Junction plakoglobin (JUP) in Equus caballus

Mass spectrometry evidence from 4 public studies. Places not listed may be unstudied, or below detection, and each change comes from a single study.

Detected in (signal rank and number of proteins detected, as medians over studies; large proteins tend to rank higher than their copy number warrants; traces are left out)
  left atrium  rank 710 of 4500 (1 study)
  right ventricle  rank 720 of 4600 (1 study)
  right atrium  rank 780 of 4800 (1 study)
  left ventricle  rank 800 of 4500 (1 study)
  myofibroblasts  rank 910 of 3200 (1 study)
  deep digital flexor tendon  rank 1900 of 3900 (1 study)
  articular cartilage  rank 1900 of 3000 (1 study)
  superficial digital flexor tendon  rank 2600 of 4600 (1 study)

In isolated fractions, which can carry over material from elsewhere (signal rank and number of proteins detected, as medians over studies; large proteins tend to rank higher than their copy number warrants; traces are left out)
  myofibroblasts, culture medium  rank 160 of 610 (1 study)

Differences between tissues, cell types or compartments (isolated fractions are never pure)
  deep digital flexor tendon vs common digital extensor tendon, in Equus caballus: 1.8-fold higher (n=19)